# Aconitase/3-isopropylmalate dehydratase large subunit alpha/beta/alpha domain-containing protein (VIT_08s0056g01640), Vitis vinifera

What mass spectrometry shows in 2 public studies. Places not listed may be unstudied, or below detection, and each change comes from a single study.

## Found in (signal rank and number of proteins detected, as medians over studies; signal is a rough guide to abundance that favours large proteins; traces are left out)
  berry mesocarp — #260 of 1400 (1 study)
  leaf (Vitis vinifera with Grapevine red blotch virus) — #500 of 3000 (1 study)
  leaf — #500 of 2900 (1 study)
  young leaf (Vitis vinifera with Grapevine red blotch virus) — #1500 of 2400 (1 study)
  young leaf — #1500 of 2400 (1 study)
  leaf petiole (Vitis vinifera with Grapevine red blotch virus) — #2100 of 4000 (1 study)
  leaf petiole — #2400 of 3900 (1 study)

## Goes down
  veraison vs pre-veraison — berry mesocarp of Niagara Rosada grapevine — 2.2-fold (n=3)
  post-veraison vs pre-veraison — berry mesocarp of Niagara Rosada grapevine — 2.2-fold (n=3)